# Danio rerio Rab5 GDP/GTP exchange factor isoform X6 (rabgef1)

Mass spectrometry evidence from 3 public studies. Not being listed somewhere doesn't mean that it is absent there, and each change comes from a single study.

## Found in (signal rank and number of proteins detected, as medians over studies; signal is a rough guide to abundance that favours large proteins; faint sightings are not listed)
• liver [#3000 of 5200 (1 study)]
• larval trunk [#4500 of 6800 (1 study)]
• PAC2 cells [#4400 of 6400 (1 study)]